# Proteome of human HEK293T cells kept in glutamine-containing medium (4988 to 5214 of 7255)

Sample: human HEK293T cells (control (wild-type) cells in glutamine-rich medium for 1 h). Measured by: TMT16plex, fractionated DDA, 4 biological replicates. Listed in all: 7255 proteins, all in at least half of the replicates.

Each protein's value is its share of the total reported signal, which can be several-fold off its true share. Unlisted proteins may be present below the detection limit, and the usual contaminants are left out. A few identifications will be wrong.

| Rank | Gene name | Protein | Amount (ppm) |
| --- | --- | --- | --- |
| 4988 | FPGS | Folylpolyglutamate synthase, mitochondrial | 16 |
| 4989 | BMP2K | BMP-2-inducible protein kinase | 16 |
| 4990 | RNF10 | E3 ubiquitin-protein ligase RNF10 | 16 |
| 4991 | CDCA3 | Cell division cycle-associated protein 3 | 16 |
| 4992 | CERS6 | Ceramide synthase 6 | 16 |
| 4993 | ADGRE5 | Adhesion G protein-coupled receptor E5 | 16 |
| 4994 | TMEM259 | Membralin | 16 |
| 4995 | DAG1 | Dystroglycan 1 | 16 |
| 4996 | NDUFAF5 | Arginine-hydroxylase NDUFAF5, mitochondrial | 16 |
| 4997 | DDHD2 | Triacylglycerol hydrolase DDHD2 | 16 |
| 4998 | MBOAT7 | Membrane-bound acylglycerophosphatidylinositol O-acyltransferase MBOAT7 | 16 |
| 4999 | SORT1 | Sortilin | 16 |
| 5000 | TTC13 | Tetratricopeptide repeat protein 13 | 16 |
| 5001 | SCRN2 | Secernin-2 | 16 |
| 5002 | ARHGAP8 | Rho GTPase-activating protein 8 | 16 |
| 5003 | SDF2 | Stromal cell-derived factor 2 | 16 |
| 5004 | ATRN | Attractin | 16 |
| 5005 | ALG8 | Dolichyl pyrophosphate Glc1Man9GlcNAc2 alpha-1,3-glucosyltransferase | 16 |
| 5006 | CCDC14 | Coiled-coil domain-containing protein 14 | 16 |
| 5007 | STX16 | Syntaxin-16 | 16 |
| 5008 | TSEN54 | tRNA-splicing endonuclease subunit Sen54 | 16 |
| 5009 | TTC39A | Tetratricopeptide repeat protein 39A | 16 |
| 5010 | ALG9 | Alpha-1,2-mannosyltransferase ALG9 | 15 |
| 5011 | LYSMD1 | LysM and putative peptidoglycan-binding domain-containing protein 1 | 15 |
| 5012 | UVRAG | UV radiation resistance-associated gene protein | 15 |
| 5013 | PHYH | Phytanoyl-CoA dioxygenase, peroxisomal | 15 |
| 5014 | AIDA | Axin interactor, dorsalization-associated protein | 15 |
| 5015 | TIMM21 | Mitochondrial import inner membrane translocase subunit Tim21 | 15 |
| 5016 | RBL1 | Retinoblastoma-like protein 1 | 15 |
| 5017 | ARL5B | ADP-ribosylation factor-like protein 5B | 15 |
| 5018 | PDK3 | [Pyruvate dehydrogenase (acetyl-transferring)] kinase isozyme 3, mitochondrial | 15 |
| 5019 | HOMER2 | Homer protein homolog 2 | 15 |
| 5020 | PCCA | Propionyl-CoA carboxylase alpha chain, mitochondrial | 15 |
| 5021 | ACOX3 | Peroxisomal acyl-coenzyme A oxidase 3 | 15 |
| 5022 | HAUS3 | HAUS augmin-like complex subunit 3 | 15 |
| 5023 | CYB5A | Cytochrome b5 | 15 |
| 5024 | PAGR1 | PAXIP1-associated glutamate-rich protein 1 | 15 |
| 5025 | DMXL1 | DmX-like protein 1 | 15 |
| 5026 | MAGI1 | Membrane-associated guanylate kinase, WW and PDZ domain-containing protein 1 | 15 |
| 5027 | MT-CO1 | Cytochrome c oxidase subunit 1 | 15 |
| 5028 | GFER | FAD-linked sulfhydryl oxidase ALR | 15 |
| 5029 | CYTH1 | Cytohesin-1 | 15 |
| 5030 | TCEAL1 | Transcription elongation factor A protein-like 1 | 15 |
| 5031 | ACOT8 | Acyl-coenzyme A thioesterase 8 | 15 |
| 5032 | ATL3 | Atlastin-3 | 15 |
| 5033 | PPP2R5E | Serine/threonine-protein phosphatase 2A 56 kDa regulatory subunit epsilon isoform | 15 |
| 5034 | TMEM100 | Transmembrane protein 100 | 15 |
| 5035 | QSOX1 | Sulfhydryl oxidase 1 | 15 |
| 5036 | GPAA1 | GPI-anchor transamidase component GPAA1 | 15 |
| 5037 | WRN | Bifunctional 3'-5' exonuclease/ATP-dependent helicase WRN | 15 |
| 5038 | GPR107 | Protein GPR107 | 15 |
| 5039 | TPD52L1 | Tumor protein D53 | 15 |
| 5040 | KLHL13 | Kelch-like protein 13 | 15 |
| 5041 | DNAJC6 | Auxilin | 15 |
| 5042 | ZC4H2 | Zinc finger C4H2 domain-containing protein | 15 |
| 5043 | SPG11 | Spatacsin | 15 |
| 5044 | CCDC85C | Coiled-coil domain-containing protein 85C | 15 |
| 5045 | RAB5A | Ras-related protein Rab-5A | 15 |
| 5046 | LRRC20 | Leucine-rich repeat-containing protein 20 | 15 |
| 5047 | UBE2J1 | Ubiquitin-conjugating enzyme E2 J1 | 15 |
| 5048 | ABR | Active breakpoint cluster region-related protein | 15 |
| 5049 | TGFBRAP1 | Transforming growth factor-beta receptor-associated protein 1 | 15 |
| 5050 | NLRX1 | NLR family member X1 | 15 |
| 5051 | MRPL32 | Large ribosomal subunit protein bL32m | 15 |
| 5052 | ITGA7 | Integrin alpha-7 | 15 |
| 5053 | TUBE1 | Tubulin epsilon chain | 15 |
| 5054 | SLC33A1 | Acetyl-coenzyme A transporter 1 | 15 |
| 5055 | PDE4DIP | Myomegalin | 15 |
| 5056 | VRK2 | Serine/threonine-protein kinase VRK2 | 15 |
| 5057 | CDAN1 | Codanin-1 | 15 |
| 5058 | NFKBIE | NF-kappa-B inhibitor epsilon | 15 |
| 5059 | PGM2L1 | Glucose 1,6-bisphosphate synthase | 15 |
| 5060 | TRMT61B | tRNA (adenine(58)-N(1))-methyltransferase, mitochondrial | 15 |
| 5061 | GPX4 | Phospholipid hydroperoxide glutathione peroxidase GPX4 | 15 |
| 5062 | VPS41 | Vacuolar protein sorting-associated protein 41 homolog | 15 |
| 5063 | LMBR1 | Limb region 1 protein homolog | 15 |
| 5064 | TFB1M | Dimethyladenosine transferase 1, mitochondrial | 15 |
| 5065 | IMPACT | Protein IMPACT | 15 |
| 5066 | PKIB | cAMP-dependent protein kinase inhibitor beta | 15 |
| 5067 | SORBS3 | Vinexin | 15 |
| 5068 | FIGNL1 | Fidgetin-like protein 1 | 15 |
| 5069 | AMOTL1 | Angiomotin-like protein 1 | 15 |
| 5070 | FMC1 | Protein FMC1 homolog | 15 |
| 5071 | NRBF2 | Nuclear receptor-binding factor 2 | 15 |
| 5072 | MTMR3 | Phosphatidylinositol-3,5-bisphosphate 3-phosphatase MTMR3 | 15 |
| 5073 | STARD3NL | STARD3 N-terminal-like protein | 15 |
| 5074 | SLC5A6 | Sodium-dependent multivitamin transporter | 15 |
| 5075 | HSD17B8 | (3R)-3-hydroxyacyl-CoA dehydrogenase | 15 |
| 5076 | GSTCD | Glutathione S-transferase C-terminal domain-containing protein | 15 |
| 5077 | IP6K1 | Inositol hexakisphosphate kinase 1 | 15 |
| 5078 | DCAF6 | DDB1- and CUL4-associated factor 6 | 15 |
| 5079 | REEP4 | Receptor expression-enhancing protein 4 | 15 |
| 5080 | ARL10 | ADP-ribosylation factor-like protein 10 | 15 |
| 5081 | LPCAT2 | Lysophosphatidylcholine acyltransferase 2 | 15 |
| 5082 | HMGN2 | Non-histone chromosomal protein HMG-17 | 15 |
| 5083 | NMT2 | Glycylpeptide N-tetradecanoyltransferase 2 | 15 |
| 5084 | SDHC | Succinate dehydrogenase cytochrome b560 subunit, mitochondrial | 15 |
| 5085 | KBTBD6 | Kelch repeat and BTB domain-containing protein 6 | 15 |
| 5086 | FNBP1L | Formin-binding protein 1-like | 15 |
| 5087 | THG1L | Probable tRNA(His) guanylyltransferase | 15 |
| 5088 | PTOV1 | Prostate tumor-overexpressed gene 1 protein | 15 |
| 5089 | LIG4 | DNA ligase 4 | 14 |
| 5090 | RC3H1 | Roquin-1 | 14 |
| 5091 | SYVN1 | E3 ubiquitin-protein ligase synoviolin | 14 |
| 5092 | AGTPBP1 | Cytosolic carboxypeptidase 1 | 14 |
| 5093 | PTTG1IP | Pituitary tumor-transforming gene 1 protein-interacting protein | 14 |
| 5094 | HDGFL3 | Hepatoma-derived growth factor-related protein 3 | 14 |
| 5095 | HDAC3 | Histone deacetylase 3 | 14 |
| 5096 | ZNF444 | Zinc finger protein 444 | 14 |
| 5097 | DDB2 | DNA damage-binding protein 2 | 14 |
| 5098 | TIMM23 | Mitochondrial import inner membrane translocase subunit Tim23 | 14 |
| 5099 | ACBD7 | Acyl-CoA-binding domain-containing protein 7 | 14 |
| 5100 | RGPD5 | RANBP2-like and GRIP domain-containing protein 5/6 | 14 |
| 5101 | MPV17L2 | Mpv17-like protein 2 | 14 |
| 5102 | UCK1 | Uridine-cytidine kinase 1 | 14 |
| 5103 | NFYA | Nuclear transcription factor Y subunit alpha | 14 |
| 5104 | NMNAT1 | Nicotinamide/nicotinic acid mononucleotide adenylyltransferase 1 | 14 |
| 5105 | NR2C2AP | Nuclear receptor 2C2-associated protein | 14 |
| 5106 | GPC4 | Glypican-4 | 14 |
| 5107 | SELENOK | Selenoprotein K | 14 |
| 5108 | TRIT1 | tRNA dimethylallyltransferase | 14 |
| 5109 | SLC4A2 | Anion exchange protein 2 | 14 |
| 5110 | CUL7 | Cullin-7 | 14 |
| 5111 | MZT2A | Mitotic-spindle organizing protein 2A | 14 |
| 5112 | OXR1 | Oxidation resistance protein 1 | 14 |
| 5113 | MALT1 | Mucosa-associated lymphoid tissue lymphoma translocation protein 1 | 14 |
| 5114 | C14orf119 | Uncharacterized protein C14orf119 | 14 |
| 5115 | TMEM87B | Transmembrane protein 87B | 14 |
| 5116 | ARFRP1 | ADP-ribosylation factor-related protein 1 | 14 |
| 5117 | DONSON | Protein downstream neighbor of Son | 14 |
| 5118 | GDPGP1 | GDP-D-glucose phosphorylase 1 | 14 |
| 5119 | GCSH | Glycine cleavage system H protein, mitochondrial | 14 |
| 5120 | HSCB | Iron-sulfur cluster co-chaperone protein HscB | 14 |
| 5121 | E2F4 | Transcription factor E2F4 | 14 |
| 5122 | ARHGEF40 | Rho guanine nucleotide exchange factor 40 | 14 |
| 5123 | GLTP | Glycolipid transfer protein | 14 |
| 5124 | KDM6A | Lysine-specific demethylase 6A | 14 |
| 5125 | FAM241A | Uncharacterized protein FAM241A | 14 |
| 5126 | ATRIP | ATR-interacting protein | 14 |
| 5127 | UPP1 | Uridine phosphorylase 1 | 14 |
| 5128 | LDLRAP1 | Low density lipoprotein receptor adapter protein 1 | 14 |
| 5129 | AUH | Methylglutaconyl-CoA hydratase, mitochondrial | 14 |
| 5130 | BORCS6 | BLOC-1-related complex subunit 6 | 14 |
| 5131 | ATG13 | Autophagy-related protein 13 | 14 |
| 5132 | ARHGAP18 | Rho GTPase-activating protein 18 | 14 |
| 5133 | ARMC1 | Armadillo repeat-containing protein 1 | 14 |
| 5134 | SFT2D3 | Vesicle transport protein SFT2C | 14 |
| 5135 | UNCX | Homeobox protein unc-4 homolog | 14 |
| 5136 | RNF169 | E3 ubiquitin-protein ligase RNF169 | 14 |
| 5137 | JAK1 | Tyrosine-protein kinase JAK1 | 14 |
| 5138 | CPPED1 | Serine/threonine-protein phosphatase CPPED1 | 14 |
| 5139 | CLN5 | Bis(monoacylglycero)phosphate synthase CLN5 | 14 |
| 5140 | ERO1B | ERO1-like protein beta | 14 |
| 5141 | FPGT | Fucose-1-phosphate guanylyltransferase | 14 |
| 5142 | HEY1 | Hairy/enhancer-of-split related with YRPW motif protein 1 | 14 |
| 5143 | ITPRID2 | Protein ITPRID2 | 14 |
| 5144 | RIC8B | Chaperone Ric-8B | 14 |
| 5145 | MTMR14 | Phosphatidylinositol-3,5-bisphosphate 3-phosphatase MTMR14 | 14 |
| 5146 | MRPL33 | Large ribosomal subunit protein bL33m | 14 |
| 5147 | NHSL3 | NHS-like protein 3 | 14 |
| 5148 | TUFT1 | Tuftelin | 14 |
| 5149 | KMT2D | Histone-lysine N-methyltransferase 2D | 14 |
| 5150 | RWDD2B | RWD domain-containing protein 2B | 14 |
| 5151 | ARL13B | ADP-ribosylation factor-like protein 13B | 14 |
| 5152 | COQ6 | Ubiquinone biosynthesis monooxygenase COQ6, mitochondrial | 14 |
| 5153 | ATP11C | Phospholipid-transporting ATPase IG | 14 |
| 5154 | RFX1 | MHC class II regulatory factor RFX1 | 14 |
| 5155 | BCL2L12 | Bcl-2-like protein 12 | 14 |
| 5156 | AMZ2 | Archaemetzincin-2 | 14 |
| 5157 | LMCD1 | LIM and cysteine-rich domains protein 1 | 14 |
| 5158 | C1orf174 | UPF0688 protein C1orf174 | 14 |
| 5159 | SYK | Tyrosine-protein kinase SYK | 14 |
| 5160 | RAPGEF1 | Rap guanine nucleotide exchange factor 1 | 14 |
| 5161 | PROSER2 | Proline and serine-rich protein 2 | 14 |
| 5162 | SLC25A46 | Mitochondrial outer membrane protein SLC25A46 | 14 |
| 5163 | DERL2 | Derlin-2 | 14 |
| 5164 | LPP | Lipoma-preferred partner | 14 |
| 5165 | DAGLB | Diacylglycerol lipase-beta | 14 |
| 5166 | NSL1 | Kinetochore-associated protein NSL1 homolog | 14 |
| 5167 | ECT2 | Protein ECT2 | 14 |
| 5168 | HDHD3 | Haloacid dehalogenase-like hydrolase domain-containing protein 3 | 14 |
| 5169 | TBC1D5 | TBC1 domain family member 5 | 14 |
| 5170 | HID1 | Protein HID1 | 14 |
| 5171 | CCNC | Cyclin-C | 14 |
| 5172 | FBXO11 | F-box only protein 11 | 14 |
| 5173 | CTSH | Pro-cathepsin H | 14 |
| 5174 | PIK3R2 | Phosphatidylinositol 3-kinase regulatory subunit beta | 14 |
| 5175 | MTHFSD | Methenyltetrahydrofolate synthase domain-containing protein | 14 |
| 5176 | ALG6 | Dolichyl pyrophosphate Man9GlcNAc2 alpha-1,3-glucosyltransferase | 14 |
| 5177 | SCNM1 | Sodium channel modifier 1 | 14 |
| 5178 | VRK3 | Serine/threonine-protein kinase VRK3 | 14 |
| 5179 | TRIM21 | E3 ubiquitin-protein ligase TRIM21 | 14 |
| 5180 | PKNOX1 | Homeobox protein PKNOX1 | 14 |
| 5181 | GSTM4 | Glutathione S-transferase Mu 4 | 14 |
| 5182 | PARS2 | Probable proline--tRNA ligase, mitochondrial | 14 |
| 5183 | GNB4 | Guanine nucleotide-binding protein subunit beta-4 | 14 |
| 5184 | ADAMTS1 | A disintegrin and metalloproteinase with thrombospondin motifs 1 | 14 |
| 5185 | MTRR | Methionine synthase reductase | 14 |
| 5186 | BLOC1S5 | Biogenesis of lysosome-related organelles complex 1 subunit 5 | 14 |
| 5187 | LSM12 | Protein LSM12 | 14 |
| 5188 | VPS37A | Vacuolar protein sorting-associated protein 37A | 14 |
| 5189 | SP4 | Transcription factor Sp4 | 14 |
| 5190 | MEA1 | Male-enhanced antigen 1 | 14 |
| 5191 | SH3D19 | SH3 domain-containing protein 19 | 14 |
| 5192 | COL2A1 | Collagen alpha-1(II) chain | 14 |
| 5193 | WHRN | Whirlin | 14 |
| 5194 | KLHL22 | Kelch-like protein 22 | 14 |
| 5195 | PJA1 | E3 ubiquitin-protein ligase Praja-1 | 14 |
| 5196 | UBAP1 | Ubiquitin-associated protein 1 | 14 |
| 5197 | DNMT3B | DNA (cytosine-5)-methyltransferase 3B | 14 |
| 5198 | KIAA1191 | Putative monooxygenase p33MONOX | 14 |
| 5199 | SQOR | Sulfide:quinone oxidoreductase, mitochondrial | 13 |
| 5200 | SENP2 | Sentrin-specific protease 2 | 13 |
| 5201 | BOD1 | Biorientation of chromosomes in cell division protein 1 | 13 |
| 5202 | IVNS1ABP | Influenza virus NS1A-binding protein | 13 |
| 5203 | SMYD3 | Histone-lysine N-methyltransferase SMYD3 | 13 |
| 5204 | PYGO2 | Pygopus homolog 2 | 13 |
| 5205 | SLC39A14 | Metal cation symporter ZIP14 | 13 |
| 5206 | NUDT19 | Acyl-coenzyme A diphosphatase NUDT19 | 13 |
| 5207 | GON4L | GON-4-like protein | 13 |
| 5208 | KDM8 | Bifunctional peptidase and arginyl-hydroxylase JMJD5 | 13 |
| 5209 | ZNF711 | Zinc finger protein 711 | 13 |
| 5210 | SLC25A33 | Solute carrier family 25 member 33 | 13 |
| 5211 | FAM83H | Protein FAM83H | 13 |
| 5212 | PCIF1 | mRNA (2'-O-methyladenosine-N(6)-)-methyltransferase | 13 |
| 5213 | SH3BP4 | SH3 domain-binding protein 4 | 13 |
| 5214 | ZCRB1 | Zinc finger CCHC-type and RNA-binding motif-containing protein 1 | 13 |